## Gallus gallus IARS2 – Isoleucine--tRNA ligase, mitochondrial

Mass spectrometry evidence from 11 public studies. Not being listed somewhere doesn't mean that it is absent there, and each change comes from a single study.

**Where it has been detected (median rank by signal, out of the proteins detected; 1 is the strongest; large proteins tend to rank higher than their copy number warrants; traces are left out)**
- bursa of Fabricius (Gallus gallus with Reticuloendotheliosis virus)  #750 of 5600 (1 study)
- DF-1 cells  #600 of 2800 (1 study)
- DT40 cells  #900 of 5100 (2 studies, 510 to 1300)
- chondrogenic micromass culture  #1100 of 5900 (1 study)
- midbrain  #1100 of 5800 (1 study)
- DF-1 cells (Gallus gallus with Infectious bursal disease virus)  #820 of 2900 (1 study)
- liver  #920 of 3300 (2 studies, 740 to 1100)
- embryonic fibroblasts  #990 of 2300 (1 study)
- brain  #1900 of 6300 (1 study)

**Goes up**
- chondrogenic micromass cultures from chicken embryonic limb bud chondroprogenitor cells; day 15 vs day 1 of chondrogenic culture: 2.4-fold (n=3)
- chondrogenic micromass cultures from chicken embryonic limb bud chondroprogenitor cells; day 6 vs day 1 of chondrogenic culture: 2-fold (n=3)

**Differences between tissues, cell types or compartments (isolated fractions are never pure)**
- Gallus gallus embryo cells; migrasomes (trypsin) vs cell body: 1.7-fold higher (n=2)